Title: Small molecules recovered in NQO1 pull-downs from mouse liver extracts

NQO1 (NAD(P)H:quinone oxidoreductase 1) is a cytosolic flavoenzyme that uses a bound FAD cofactor and NADH or NADPH to reduce quinones by two electrons, a step often linked to detoxification. In this screen the enzyme was incubated with mouse liver extracts and the molecules that came down with it were analysed by non-targeted LC-MS/MS to look for candidate substrates or ligands. The compounds listed were identified by matching fragment spectra to libraries, pooling all pull-down conditions.

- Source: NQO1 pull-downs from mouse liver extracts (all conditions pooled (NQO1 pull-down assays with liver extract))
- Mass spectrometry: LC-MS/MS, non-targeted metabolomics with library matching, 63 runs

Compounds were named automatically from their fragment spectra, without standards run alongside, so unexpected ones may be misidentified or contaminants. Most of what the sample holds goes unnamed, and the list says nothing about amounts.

- Riboflavin	found in 49 of 63 runs
- Tyrosine	found in 49 of 63 runs
- ADP	found in 41 of 63 runs
- FMN	found in 37 of 63 runs
- Pantothenic acid	found in 32 of 63 runs
- Spermine	found in 31 of 63 runs
- Lumichrome	found in 27 of 63 runs
- Spermidine	found in 24 of 63 runs
- Coenzyme A	found in 21 of 63 runs
- IMP	found in 17 of 63 runs
- Arginine	found in 16 of 63 runs
- Folic acid	found in 16 of 63 runs
- Methionine	found in 16 of 63 runs
- Pyridoxine	found in 16 of 63 runs
- Phenylacetylglycine	found in 15 of 63 runs
- Phosphocholine	found in 15 of 63 runs
- Glu-Tyr	found in 14 of 63 runs
- Glutamine	found in 9 of 63 runs
- Glycerophosphocholine	found in 9 of 63 runs

Flavins stand out: riboflavin, FMN and lumichrome, a light-driven breakdown product of riboflavin. Because NQO1 itself carries a flavin cofactor, some of this signal may come from the enzyme preparation rather than from the liver extract. Nucleotides such as ADP and IMP, coenzyme A and the polyamines spermine and spermidine are also frequent.